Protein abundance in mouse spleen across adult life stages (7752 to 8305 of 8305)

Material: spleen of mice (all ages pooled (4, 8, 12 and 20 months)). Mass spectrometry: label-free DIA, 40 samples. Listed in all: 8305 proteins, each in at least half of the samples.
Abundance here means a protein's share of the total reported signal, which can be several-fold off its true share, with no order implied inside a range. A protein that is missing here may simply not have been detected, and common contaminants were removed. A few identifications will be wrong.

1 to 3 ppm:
• 2310061I04Rik, RIKEN cDNA 2310061I04 gene
• 4930430F08Rik, RIKEN cDNA 4930430F08 gene
• 4933434E20Rik, RIKEN cDNA 4933434E20 gene
• 8030462N17Rik, RIKEN cDNA 8030462N17 gene
• Abcb1b, ATP-dependent translocase ABCB1
• Abcb4, Phosphatidylcholine translocator ABCB4
• Abhd17c, Alpha/beta hydrolase domain-containing protein 17C
• Abhd2, Monoacylglycerol lipase ABHD2
• Abl1, Tyrosine-protein kinase ABL1
• Ablim2, Actin-binding LIM protein 2
• Adgrf5, Adhesion G protein-coupled receptor F5
• Adhfe1, Hydroxyacid-oxoacid transhydrogenase, mitochondrial
• Adnp2, Activity-dependent neuroprotector homeobox protein 2
• Aff1, AF4/FMR2 family member 1
• Aff3, AF4/FMR2 family member 3
• Aff4, AF4/FMR2 family member 4
• Alg14, UDP-N-acetylglucosamine transferase subunit ALG14
• Amz1, Archaemetzincin-1
• Anapc10, Anaphase-promoting complex subunit 10
• Ankrd11, Ankyrin repeat domain-containing protein 11
• Ankrd40, Ankyrin repeat domain-containing protein 40
• Ap1ar, AP1AR
• Apcs, Serum amyloid P-component
• Aplp2, Amyloid beta precursor like protein 2
• Arhgap10, Rho GTPase-activating protein 10
• Arhgap29, Rho GTPase-activating protein 29
• Arhgef25, Rho guanine nucleotide exchange factor 25
• Arhgef3, Rho guanine nucleotide exchange factor 3
• Arhgef40, Rho guanine nucleotide exchange factor 40
• Arid5a, AT-rich interactive domain-containing protein 5A
• Asb3, Ankyrin repeat and SOCS box protein 3
• Atg16l2, Protein Atg16l2
• Atg9a, Autophagy-related protein 9A
• Atp13a3, Polyamine-transporting ATPase 13A3
• BC004004, cDNA sequence BC004004
• Bcor, BCL-6 corepressor
• Bicral, BRD4-interacting chromatin-remodeling complex-associated protein-like
• Brca1, Breast cancer type 1 susceptibility protein homolog
• Bub1b, Mitotic checkpoint serine/threonine-protein kinase BUB1 beta
• Casp4, Caspase-4
• Ccdc186, Coiled-coil domain-containing protein 186
• Ccdc92, Coiled-coil domain-containing protein 92
• Ccn2, CCN family member 2
• Ccnd3, G1/S-specific cyclin-D3
• Cebpb, CCAAT/enhancer-binding protein beta
• Cep44, Centrosomal protein of 44 kDa
• Chaf1a, Chromatin assembly factor 1 subunit A
• Chek1, Serine/threonine-protein kinase Chk1
• Chka, Choline kinase alpha
• Chpf2, Hexosyltransferase
• Clcn5, H(+)/Cl(-) exchange transporter 5
• Cop1, E3 ubiquitin-protein ligase COP1
• Cpxm2, Inactive carboxypeptidase-like protein X2
• Ctnnbip1, Beta-catenin-interacting protein 1
• Cys1, Cystin-1
• Dcaf12, DDB1- and CUL4-associated factor 12
• Ddc, Aromatic-L-amino-acid decarboxylase
• Defa20, Alpha-defensin 20
• Dgkg, Diacylglycerol kinase gamma
• Dip2c, Dip2c protein
• Dlgap5, Disks large-associated protein 5
• Dnajb9, DnaJ homolog subfamily B member 9
• Dnajc30, DnaJ homolog subfamily C member 30, mitochondrial
• Dnlz, DNL-type zinc finger protein
• Dpy19l3, Protein C-mannosyl-transferase DPY19L3
• Dse, Dermatan-sulfate epimerase
• Dtx3, Probable E3 ubiquitin-protein ligase DTX3
• Dus1l, tRNA-dihydrouridine(16/17) synthase [NAD(P)(+)]-like
• Dusp7, Dual specificity protein phosphatase 7
• Dync2h1, Cytoplasmic dynein 2 heavy chain 1
• Egflam, Pikachurin
• Eif2ak3, Eukaryotic translation initiation factor 2-alpha kinase 3
• Eif4ebp1, Eukaryotic translation initiation factor 4E-binding protein 1
• Ell3, RNA polymerase II elongation factor ELL3
• Elmo3, Engulfment and cell motility protein 3
• Elmod2, ELMO domain-containing protein 2
• Entpd7, Ectonucleoside triphosphate diphosphohydrolase 7
• Epc2, Enhancer of polycomb homolog 2
• Ercc5, DNA excision repair protein ERCC-5
• Extl3, Exostosin-like 3
• Fabp3, Fatty acid-binding protein, heart
• Fam117a, Protein FAM117A
• Fam193a, Protein FAM193A
• Fbln2, Fibulin-2
• Fbxw2, F-box/WD repeat-containing protein 2
• Fem1b, Protein fem-1 homolog B
• Foxj3, Forkhead box protein J3
• Fpgs, Folylpolyglutamate synthase, mitochondrial
• Gchfr, GTP cyclohydrolase 1 feedback regulatory protein
• Glb1l, Beta-galactosidase-1-like protein
• Glce, D-glucuronyl C5-epimerase
• Gna15, Guanine nucleotide-binding protein subunit alpha-15
• Gon4l, GON-4-like protein
• Gpr157, G-protein coupled receptor 157
• Gpx2, Glutathione peroxidase
• Grb10, Growth factor receptor-bound protein 10
• Gsap, Gamma-secretase-activating protein
• Hdhd3, Haloacid dehalogenase-like hydrolase domain-containing protein 3
• Hoga1, 4-hydroxy-2-oxoglutarate aldolase, mitochondrial
• Homer1, Homer protein homolog 1
• Hook1, Protein Hook homolog 1
• Hs2st1, Heparan sulfate 2-O-sulfotransferase 1
• Ifrd1, Interferon-related developmental regulator 1
• Ift140, Intraflagellar transport protein 140 homolog
• Ighv13-2, Immunoglobulin heavy variable 13-2
• Ighv2-9, Immunoglobulin heavy variable 2-9
• Ighv7-4, Immunoglobulin heavy variable 7-4
• Ikbip, Inhibitor of nuclear factor kappa-B kinase-interacting protein
• Ip6k1, Inositol hexakisphosphate kinase 1
• Iqcb1, IQ calmodulin-binding motif-containing protein 1
• Ireb2, Iron-responsive element-binding protein 2
• Itk, Tyrosine-protein kinase ITK/TSK
• Jakmip1, Janus kinase and microtubule-interacting protein 1
• Kdm4b, Lysine-specific demethylase 4B
• Kdm5c, Lysine-specific demethylase 5C
• Knop1, Lysine-rich nucleolar protein 1
• L1cam, Neural cell adhesion molecule L1
• Lcor, Ligand-dependent corepressor
• Lrrn4, Leucine-rich repeat neuronal protein 4
• Ltb, Lymphotoxin-beta
• Lto1, Protein LTO1 homolog
• Ly6g, Lymphocyte antigen 6G
• Mdm1, Nuclear protein MDM1
• Med18, Mediator of RNA polymerase II transcription subunit 18
• Med31, Mediator of RNA polymerase II transcription subunit 31
• Mettl15, 12S rRNA N(4)-cytidine methyltransferase METTL15
• Mgrn1, E3 ubiquitin-protein ligase MGRN1
• Mmp25, Matrix metalloproteinase-25
• Mpv17l2, Mpv17-like protein 2
• Msh3, DNA mismatch repair protein Msh3
• Mtg1, Mitochondrial ribosome-associated GTPase 1
• Mtif3, Translation initiation factor IF-3, mitochondrial
• Myo10, Unconventional myosin-X
• Mysm1, Deubiquitinase MYSM1
• N4bp3, NEDD4-binding protein 3
• Nbea, Neurobeachin
• Nek1, Serine/threonine-protein kinase Nek1
• Nfix, Nuclear factor 1 X-type
• Nmes1, Normal mucosa of esophagus-specific gene 1 protein
• Nudt12, NAD-capped RNA hydrolase NUDT12
• Numbl, Numb-like protein
• Nup42, Nucleoporin NUP42
• Oasl2, 2'-5'-oligoadenylate synthase-like protein 2
• Ofd1, Centriole and centriolar satellite protein OFD1
• P33monox, Putative monooxygenase p33MONOX
• P4ha2, Prolyl 4-hydroxylase subunit alpha-2
• Pde4a, 3',5'-cyclic-AMP phosphodiesterase 4A
• Phf12, PHD finger protein 12
• Pkib, cAMP-dependent protein kinase inhibitor beta
• Pla2g2d, Group IID secretory phospholipase A2
• Plcb1, 1-phosphatidylinositol 4,5-bisphosphate phosphodiesterase beta-1
• Plod2, Procollagen-lysine,2-oxoglutarate 5-dioxygenase 2
• Pmm1, Phosphomannomutase 1
• Pms2, Mismatch repair endonuclease PMS2
• Pnkd, Probable thioesterase PNKD
• Pnpla7, Patatin-like phospholipase domain-containing protein 7
• Poc1a, POC1 centriolar protein homolog A
• Pole2, DNA polymerase epsilon subunit 2
• Ppm1e, Protein phosphatase 1E
• Prdm10, PR domain zinc finger protein 10
• Prf1, Perforin-1
• Prkag2, 5'-AMP-activated protein kinase subunit gamma-2
• Prkce, Protein kinase C epsilon type
• Prr12, Proline-rich protein 12
• Ptprb, Receptor-type tyrosine-protein phosphatase beta
• Racgap1, Rac GTPase-activating protein 1
• Reln, Reelin
• Reps2, RalBP1-associated Eps domain-containing protein 2
• Retsat, All-trans-retinol 13,14-reductase
• Rffl, E3 ubiquitin-protein ligase rififylin
• Rgcc, Regulator of cell cycle RGCC
• Rgs12, Regulator of G-protein signaling 12
• Rnf130, E3 ubiquitin-protein ligase RNF130
• Rpusd3, Mitochondrial mRNA pseudouridine synthase Rpusd3
• Rreb1, Ras-responsive element-binding protein 1
• Rspry1, RING finger and SPRY domain-containing protein 1
• S100b, Protein S100-B
• Samd4b, Protein Smaug homolog 2
• Scn1b, Sodium channel regulatory subunit beta-1
• Scn7a, Sodium channel protein type 7 subunit alpha
• Sim1, Single-minded homolog 1
• Sipa1l3, Signal-induced proliferation-associated 1-like protein 3
• Sirt3, NAD-dependent protein deacetylase sirtuin-3
• Slc26a2, Sulfate transporter
• Slc36a2, Proton-coupled amino acid transporter 2
• Slc4a10, Sodium-driven chloride bicarbonate exchanger
• Smim11, Small integral membrane protein 11
• Snx13, Sorting nexin-13
• Snx29, Sorting nexin-29
• Spc24, Kinetochore protein Spc24
• Stard4, StAR-related lipid transfer protein 4
• Stk16, Serine/threonine-protein kinase 16
• Stradb, STE20-related kinase adapter protein beta
• Szt2, KICSTOR complex protein SZT2
• Tab2, TGF-beta-activated kinase 1 and MAP3K7-binding protein 2
• Tefm, Transcription elongation factor, mitochondrial
• Tent5c, Terminal nucleotidyltransferase 5C
• Thap4, Peroxynitrite isomerase THAP4
• Thsd1, Thrombospondin type-1 domain-containing protein 1
• Thumpd2, U6 snRNA (guanine-N(2))-methyltransferase THUMPD2
• Tlr1/Tlr6, Toll-like receptor 1
• Tlr8, Toll-like receptor 8
• Tmc6, Transmembrane channel-like protein 6
• Tmco4, Transmembrane and coiled-coil domain-containing protein 4
• Tmem131l, Transmembrane protein 131-like
• Tmem163, Transmembrane protein 163
• Tmem219, Insulin-like growth factor-binding protein 3 receptor
• Tmem38b, Trimeric intracellular cation channel type B
• Tnfrsf26, Tumor necrosis factor receptor superfamily member 26
• Tnnt2, Troponin T, cardiac muscle
• Tpx2, Targeting protein for Xklp2
• Trak2, Trafficking protein, kinesin-binding 2
• Trio, Triple functional domain protein
• Trpm2, Transient receptor potential cation channel subfamily M member 2
• Tti2, TELO2-interacting protein 2
• Tyrobp, TYRO protein tyrosine kinase-binding protein
• Ulk1, Serine/threonine-protein kinase ULK1
• Ung, Uracil-DNA glycosylase
• Urgcp, Up-regulator of cell proliferation
• Uroc1, Urocanate hydratase
• Usp45, Ubiquitin carboxyl-terminal hydrolase 45
• Vat1l, Synaptic vesicle membrane protein VAT-1 homolog-like
• Vcpkmt, Protein N-lysine methyltransferase METTL21D
• Wdr53, WD repeat-containing protein 53
• Wdr90, WD repeat-containing protein 90
• Wtip, Wilms tumor protein 1-interacting protein
• Xpr1, Solute carrier family 53 member 1
• Zbtb2, Zinc finger and BTB domain-containing 2
• Zbtb21, Zinc finger and BTB domain-containing 21
• Zbtb38, Zinc finger and BTB domain-containing 38
• Zbtb45, Zinc finger and BTB domain-containing protein 45
• Zbtb7b, Zinc finger and BTB domain-containing protein 7B
• Zdhhc21, Palmitoyltransferase ZDHHC21
• Zeb1, Zinc finger E-box-binding homeobox 1
• Zfp217, Zinc finger protein 217
• Znf276, Zinc finger protein 276
• Znf451, E3 SUMO-protein ligase ZNF451
• Znf583, Zinc finger protein 583
• Znf654, Zinc finger protein 654
• Znf703, Zinc finger protein 703

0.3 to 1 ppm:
• 2410002F23Rik, RIKEN cDNA 2410002F23 gene
• 6030458C11Rik, RIKEN cDNA 6030458C11 gene
• Abcc10, ATP-binding cassette sub-family C member 10
• Adam22, Disintegrin and metalloproteinase domain-containing protein 22
• Agtpbp1, Cytosolic carboxypeptidase 1
• Akap1, A-kinase anchor protein 1, mitochondrial
• Akap5, A-kinase anchor protein 5
• Ammecr1, Nuclear protein AMMECR1
• Ankrd52, Serine/threonine-protein phosphatase 6 regulatory ankyrin repeat subunit C
• Apbb2, Amyloid beta precursor protein binding family B member 2
• Apobec2, C->U-editing enzyme APOBEC-2
• Arel1, Apoptosis-resistant E3 ubiquitin protein ligase 1
• Arhgap21, Rho GTPase-activating protein 21
• Arhgef10l, Rho guanine nucleotide exchange factor 10-like protein
• Art3, Ecto-ADP-ribosyltransferase 3
• Atad5, ATPase family AAA domain-containing protein 5
• Atg12, Ubiquitin-like protein ATG12
• Atg4c, Cysteine protease ATG4C
• Atp23, Mitochondrial inner membrane protease ATP23
• Atrn, Attractin
• Atrnl1, Attractin-like protein 1
• B3GNT2, N-acetyllactosaminide beta-1,3-N-acetylglucosaminyltransferase 2
• Baz2b, Bromodomain adjacent to zinc finger domain protein 2B
• Bcat1, Branched-chain-amino-acid aminotransferase, cytosolic
• Bcl2l14, Apoptosis facilitator Bcl-2-like protein 14
• Bend3, BEN domain-containing protein 3
• Bend5, BEN domain-containing protein 5
• Bhlhe41, Class E basic helix-loop-helix protein 41
• Ca4, Carbonic anhydrase 4
• Camlg, Guided entry of tail-anchored proteins factor CAMLG
• Ccdc80, Coiled-coil domain-containing protein 80
• Ccdc85c, Coiled-coil domain-containing protein 85C
• Cd99l2, CD99 antigen-like protein 2
• Cdc20, Cell division cycle protein 20 homolog
• Cdc42ep3, Cdc42 effector protein 3
• Cdca2, Cell division cycle-associated protein 2
• Cdh13, Cadherin-13
• Cep128, Centrosomal protein of 128 kDa
• Chd6, Chromodomain-helicase-DNA-binding protein 6
• Chst1, Carbohydrate sulfotransferase 1
• Clec4f, C-type lectin domain family 4 member F
• Cnnm2, Metal transporter CNNM2
• Cnnm4, Metal transporter CNNM4
• Cpeb3, Cytoplasmic polyadenylation element-binding protein 3
• Crls1, Cardiolipin synthase (CMP-forming)
• Crppa, D-ribitol-5-phosphate cytidylyltransferase
• Crybg3, Beta/gamma crystallin domain-containing protein 3
• Cst6, Cystatin E/M
• Ctnnal1, Alpha-catulin
• Cyct, Cytochrome c, testis-specific
• Cyp2b10, Cytochrome P450 2B10
• Cyp2c29, Cytochrome P450 2C29
• Cyp2f2, Cytochrome P450 2F2
• Cyp4f13, Cytochrome P450 CYP4F13
• Dclk2, Serine/threonine-protein kinase DCLK2
• Dcun1d4, DCN1-like protein 4
• Ddx60, DExD/H box helicase 60
• Dgkd, Diacylglycerol kinase delta
• Dgkh, Diacylglycerol kinase eta
• Dipk1b, Divergent protein kinase domain 1B
• Dmpk, Myotonin-protein kinase
• Dmwd, Dystrophia myotonica WD repeat-containing protein
• Dnase1l1, Deoxyribonuclease-1-like 1
• Dph6, Diphthine--ammonia ligase
• Dvl3, Segment polarity protein dishevelled homolog DVL-3
• Edrf1, Erythroid differentiation-related factor 1
• Ehbp1, EH domain-binding protein 1
• Elapor1, Endosome/lysosome-associated apoptosis and autophagy regulator 1
• Emilin2, EMILIN-2
• Enpp2, Autotaxin
• Entr1, Endosome-associated-trafficking regulator 1
• Epb41l5, Band 4.1-like protein 5
• Eral1, GTPase Era, mitochondrial
• Evi5, Ecotropic viral integration site 5 protein
• Exd2, Exonuclease 3'-5' domain-containing protein 2
• F2r, Proteinase-activated receptor 1
• Faap100, Fanconi anemia core complex-associated protein 100
• Fam117b, Protein FAM117B
• Fam185a, Protein FAM185A
• Fam234b, Protein FAM234B
• Farp2, FERM, ARHGEF and pleckstrin domain-containing protein 2
• Fbxo33, F-box only protein 33
• Fbxo45, F-box/SPRY domain-containing protein 1
• Fgd6, FYVE, RhoGEF and PH domain-containing protein 6
• Fhip1b, FHF complex subunit HOOK-interacting protein 1B
• Foxk2, Forkhead box protein K2
• Foxp4, Forkhead box protein P4
• Frmd4b, FERM domain-containing protein 4B
• Fstl1, Follistatin-related protein 1
• Galnt11, Polypeptide N-acetylgalactosaminyltransferase 11
• Galnt6, Polypeptide N-acetylgalactosaminyltransferase 6
• Ggnbp2, Gametogenetin-binding protein 2
• Gm648, Gene model 648, (NCBI)
• Gorab, RAB6-interacting golgin
• Gpr35, G-protein coupled receptor 35
• Gpx8, Probable glutathione peroxidase 8
• Gstcd, Glutathione S-transferase C-terminal domain-containing protein
• Gulo, L-gulonolactone oxidase
• Hbp1, HMG box-containing protein 1
• Hdac4, Histone deacetylase 4
• Hmgxb4, HMG box domain-containing 4
• Hmmr, Hyaluronan mediated motility receptor
• Hps4, BLOC-3 complex member HPS4
• Hsd3b7, 3 beta-hydroxysteroid dehydrogenase type 7
• Ighv1-36, Immunoglobulin heavy variable 1-36
• Ighv5-6, Immunoglobulin heavy variable 5-6
• Igsf9, Protein turtle homolog A
• Il33, Interleukin-33
• Iqsec2, IQ motif and SEC7 domain-containing protein 2
• Irf7, Interferon regulatory factor 7
• Irs2, Insulin receptor substrate 2
• Itgae, Integrin alpha-E
• Jag1, Protein jagged-1
• Jcad, Junctional cadherin 5-associated protein
• Kctd17, Potassium channel tetramerisation domain-containing 17
• Kctd7, BTB/POZ domain-containing protein KCTD7
• Kdr, Vascular endothelial growth factor receptor 2
• Kif14, Kinesin-like protein KIF14
• Kif1a, Kinesin-like protein KIF1A
• Kif20a, Kinesin-like protein KIF20A
• Kit, Mast/stem cell growth factor receptor Kit
• Kmt2e, Inactive histone-lysine N-methyltransferase 2E
• Laptm4b, Lysosomal-associated transmembrane protein 4B
• Lcat, Phosphatidylcholine-sterol acyltransferase
• Lipt1, Lipoyl amidotransferase LIPT1, mitochondrial
• Lmo4, LIM domain transcription factor LMO4
• Lrif1, Ligand-dependent nuclear receptor-interacting factor 1
• Lrrc75a, Leucine-rich repeat-containing protein 75A
• Lrrn1, Leucine-rich repeat neuronal protein 1
• Maco1, Macoilin
• Madcam1, Mucosal addressin cell adhesion molecule 1
• Magi1, Membrane-associated guanylate kinase, WW and PDZ domain-containing protein 1
• Map7, Ensconsin
• Mapk8ip3, C-Jun-amino-terminal kinase-interacting protein 3
• Marchf8, E3 ubiquitin-protein ligase MARCHF8
• Mast3, Microtubule-associated serine/threonine-protein kinase 3
• Mbtd1, MBT domain-containing protein 1
• Mcoln1, Mucolipin-1
• Mcub, Calcium uniporter regulatory subunit MCUb, mitochondrial
• Met, Hepatocyte growth factor receptor
• Mib2, E3 ubiquitin-protein ligase MIB2
• Mknk2, MAP kinase-interacting serine/threonine-protein kinase 2
• Mllt10, Protein AF-10
• Mmp19, Matrix metalloproteinase-19
• Mogat2, 2-acylglycerol O-acyltransferase 2
• Mospd3, Motile sperm domain-containing protein 3
• Mtcl2, Microtubule cross-linking factor 2
• Mtf1, Metal regulatory transcription factor 1
• Muc13, Mucin-13
• Muc4, Mucin-4
• Nccrp1, F-box only protein 50
• Nectin4, Nectin-4
• Nefl, Neurofilament light polypeptide
• Nos1ap, Carboxyl-terminal PDZ ligand of neuronal nitric oxide synthase protein
• Nsd1, Histone-lysine N-methyltransferase, H3 lysine-36 specific
• Nudt13, NAD(P)H pyrophosphatase NUDT13, mitochondrial
• Nuf2, Kinetochore protein Nuf2
• Ociad2, OCIA domain-containing protein 2
• Ogfrl1, Opioid growth factor receptor-like protein 1
• Olfml2b, Olfactomedin-like protein 2B
• Ophn1, Oligophrenin-1
• Orm2, Alpha-1-acid glycoprotein 2
• P3h2, Prolyl 3-hydroxylase 2
• Paip2b, Polyadenylate-binding protein-interacting protein 2B
• Paqr4, Progestin and adipoQ receptor family member 4
• Patz1, POZ (BTB) and AT hook-containing zinc finger 1
• Pcgf6, Polycomb group RING finger protein 6
• Pcnx3, Pecanex-like protein 3
• Pcsk1n, ProSAAS
• Pdcd1, Programmed cell death protein 1
• Pet100, Protein PET100 homolog, mitochondrial
• Pex12, Peroxisome assembly protein 12
• Phyh, Phytanoyl-CoA dioxygenase, peroxisomal
• Pi4k2b, Phosphatidylinositol 4-kinase type 2-beta
• Pik3r5, Phosphoinositide 3-kinase regulatory subunit 5
• Pinx1, PIN2/TERF1-interacting telomerase inhibitor 1
• Pja1, E3 ubiquitin-protein ligase Praja-1
• Plekhb2, Pleckstrin homology domain-containing family B member 2
• Polrmt, DNA-directed RNA polymerase, mitochondrial
• Pomgnt1, Protein O-linked-mannose beta-1,2-N-acetylglucosaminyltransferase 1
• Prkar1b, cAMP-dependent protein kinase type I-beta regulatory subunit
• Prkn, E3 ubiquitin-protein ligase parkin
• Prr3, Proline-rich protein 3
• Prune2, Protein prune homolog 2
• Ptrh1, Probable peptidyl-tRNA hydrolase
• Pyroxd2, Pyridine nucleotide-disulfide oxidoreductase domain-containing protein 2
• R3hcc1l, Coiled-coil domain-containing protein R3HCC1L
• Rab3b, Ras-related protein Rab-3B
• Rapgef5, Rap guanine nucleotide exchange factor 5
• Rara/Rarb, Retinoic acid receptor alpha
• Rgs8, Regulator of G-protein signaling 8
• Ric1, Guanine nucleotide exchange factor subunit RIC1
• Ripor3, RIPOR family member 3
• Rnf115, E3 ubiquitin-protein ligase RNF115
• Rnf169, E3 ubiquitin-protein ligase RNF169
• Rnf34, E3 ubiquitin-protein ligase RNF34
• Ror2, Tyrosine-protein kinase transmembrane receptor ROR2
• Rpusd4, Pseudouridylate synthase RPUSD4, mitochondrial
• S1pr4, Sphingosine 1-phosphate receptor 4
• Scap, Sterol regulatory element-binding protein cleavage-activating protein
• Sdc3, Syndecan-3
• Sec22a, Vesicle-trafficking protein SEC22a
• Secisbp2l, Selenocysteine insertion sequence-binding protein 2-like
• Sestd1, SEC14 domain and spectrin repeat-containing protein 1
• Sfmbt1, Scm-like with four MBT domains protein 1
• Sh3bp5, SH3 domain-binding protein 5
• Sik2, Serine/threonine-protein kinase SIK2
• Sipa1l2, Signal-induced proliferation-associated 1-like protein 2
• Slc1a4, Neutral amino acid transporter A
• Slc22a4, Solute carrier family 22 member 4
• Slc26a11, Sodium-independent sulfate anion transporter
• Slc27a3, Long-chain fatty acid transport protein 3
• Slc35e2a, Solute carrier family 35 member E2A
• Slc5a3, Sodium/myo-inositol cotransporter
• Smim1, Small integral membrane protein 1
• Sox6, Transcription factor SOX-6
• Srfbp1, Serum response factor-binding protein 1
• St14, Suppressor of tumorigenicity 14 protein homolog
• Steap4, Metalloreductase STEAP4
• Svbp, Small vasohibin-binding protein
• Sytl1, Synaptotagmin-like protein 1
• Tepsin, AP-4 complex accessory subunit Tepsin
• Tfap4, Transcription factor AP4
• Tfcp2, Alpha-globin transcription factor CP2
• Ticam1, TIR domain-containing adapter molecule 1
• Timp2, Metalloproteinase inhibitor 2
• Tlcd4, TLC domain-containing protein 4
• Tmem181a, Transmembrane protein 181A
• Tmem204, Transmembrane protein 204
• Tmem231, Transmembrane protein 231
• Tmem70, Transmembrane protein 70, mitochondrial
• Tmem87b, Transmembrane protein 87B
• Tnfaip1, BTB/POZ domain-containing adapter for CUL3-mediated RhoA degradation protein 2
• Tnfrsf1b, Tumor necrosis factor receptor superfamily member 1B
• Tnfsf13b, Tumor necrosis factor ligand superfamily member 13B
• Tp53bp2, Apoptosis-stimulating of p53 protein 2
• Tpsb2, Tryptase beta-2
• Trappc6a, Trafficking protein particle complex subunit 6A
• Trim16, Tripartite motif-containing protein 16
• Trim2, Tripartite motif-containing protein 2
• Trim44, Tripartite motif-containing protein 44
• Trim7, E3 ubiquitin-protein ligase TRIM7
• Trpm7, Transient receptor potential cation channel subfamily M member 7
• Trps1, Zinc finger transcription factor Trps1
• Tsc22d3, TSC22 domain family protein 3
• Tspan7, Tetraspanin-7
• Ttc28, Tetratricopeptide repeat protein 28
• Tvp23b, Golgi apparatus membrane protein TVP23 homolog B
• Ube2e2, Ubiquitin-conjugating enzyme E2 E2
• Ubxn2a, UBX domain-containing protein 2A
• Ugt1a6, UDP-glucuronosyltransferase 1A6
• Unkl, Putative E3 ubiquitin-protein ligase UNKL
• Upk3b, Uroplakin-3b
• Usp18, Ubl carboxyl-terminal hydrolase 18
• Usp33, Ubiquitin carboxyl-terminal hydrolase 33
• Usp9y, Ubiquitin carboxyl-terminal hydrolase 9Y
• Vgll4, Transcription cofactor vestigial-like protein 4
• Vma12, Vacuolar ATPase assembly protein VMA12
• Wwc2, Protein WWC2
• Zcchc2, Zinc finger CCHC domain-containing protein 2
• Zfand5, AN1-type zinc finger protein 5
• Zfp36, mRNA decay activator protein ZFP36
• Zfp646, Zinc finger protein 646
• Zmym1, Zinc finger, MYM domain-containing 1
• Znf280d, Zinc finger protein 280D
• Znf32, Zinc finger protein 32
• Znf428, Zinc finger protein 428
• Znf48, Zinc finger protein 48
• Znf516, Zinc finger protein 516
• Znf655, Zinc finger protein 655
• Zzz3, ZZ-type zinc finger-containing protein 3

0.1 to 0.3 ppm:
• Amy1, Alpha-amylase 1
• Aox1, Aldehyde oxidase 1
• Arhgef5, Rho guanine nucleotide exchange factor 5
• Bcl7a, B-cell CLL/lymphoma 7 protein family member A
• Bdp1, Transcription factor TFIIIB component B'' homolog
• Ccdc141, Coiled-coil domain-containing protein 141
• Cend1, Cell cycle exit and neuronal differentiation protein 1
• Cpd, Carboxypeptidase D
• Cracr2a, EF-hand calcium-binding domain-containing protein 4B
• Cul7, Cullin-7
• Dapk1, Death-associated protein kinase 1
• Dpt, Dermatopontin
• Erich5, Glutamate-rich protein 5
• Fam221a, Protein FAM221A
• Fam222b, Protein FAM222B
• Hook2, Protein Hook homolog 2
• Lrrc8d, Volume-regulated anion channel subunit LRRC8D
• Megf6, Multiple epidermal growth factor-like domains protein 6
• Msrb2, Methionine-R-sulfoxide reductase B2, mitochondrial
• Myh7b, Myosin-7B
• Nlrp1b, NACHT, LRR and PYD domains-containing protein 1b allele 2
• Npat, Protein NPAT
• P01668, Ig kappa chain V-III region PC 7210
• P01798, Ig heavy chain V-III region E109
• Plcd3, 1-phosphatidylinositol 4,5-bisphosphate phosphodiesterase delta-3
• Ptcd1, Pentatricopeptide repeat-containing protein 1, mitochondrial
• Rap1gap, Rap1 GTPase-activating protein 1
• Rasgrp1, RAS guanyl-releasing protein 1
• Sbspon, Somatomedin-B and thrombospondin type-1 domain-containing protein
• Sema5a, Semaphorin-5A
• Slc22a3, Solute carrier family 22 member 3
• Slc35a3, UDP-N-acetylglucosamine transporter
• Slfn9, Schlafen family member 9
• Smyd2, N-lysine methyltransferase SMYD2
• Spata2, Spermatogenesis-associated protein 2
• Tie1, Tyrosine-protein kinase receptor Tie-1
• Vezt, Vezatin
• Yeats2, YEATS domain-containing protein 2
• Zkscan3, Zinc finger protein with KRAB and SCAN domains 3

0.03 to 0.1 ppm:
• Pde4dip, Myomegalin
• Rab3ip, Rab-3A-interacting protein
• Usp30, Ubiquitin carboxyl-terminal hydrolase 30
• Usp36, Ubiquitin carboxyl-terminal hydrolase 36